== aspartate carbamoyltransferase (pyrB), Vibrio parahaemolyticus ==

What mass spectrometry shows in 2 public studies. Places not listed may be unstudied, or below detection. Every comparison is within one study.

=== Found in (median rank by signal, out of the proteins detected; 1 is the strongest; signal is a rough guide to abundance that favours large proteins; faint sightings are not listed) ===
- biofilm — no. 570 of 1600 (1 study)
- cultured cells — no. 690 of 2200 (1 study)

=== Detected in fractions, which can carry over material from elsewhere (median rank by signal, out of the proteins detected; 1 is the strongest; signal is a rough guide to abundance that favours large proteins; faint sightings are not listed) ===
- cultured cells, culture medium — no. 270 of 1200 (1 study)